FNTB (Protein farnesyltransferase subunit beta) in Sus scrofa

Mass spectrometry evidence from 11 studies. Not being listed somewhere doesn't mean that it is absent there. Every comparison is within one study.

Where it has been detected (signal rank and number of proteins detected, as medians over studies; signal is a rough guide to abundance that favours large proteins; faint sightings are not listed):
* fermented sausage (Sus scrofa with Lactococcus lactis) — #900 of 1900 (1 study)
* artery — #1200 of 2100 (1 study)
* pituitary gland — #2300 of 6400 (1 study)
* lung — #2500 of 6100 (1 study)
* pancreas — #2700 of 6000 (1 study)
* liver — #2700 of 5600 (1 study)
* endometrium — #2800 of 5100 (1 study)
* pancreatic ductal organoids — #3900 of 8300 (1 study)
* lung — #2900 of 4600 (1 study)
* caudate nucleus — #3300 of 5100 (1 study)
* longissimus dorsi muscle — #3300 of 5100 (1 study)

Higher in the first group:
* 6 months vs 0 months old, small-body Lijiang pigs, in longissimus dorsi muscle of small-body Lijiang pigs: 1.6× (n=3)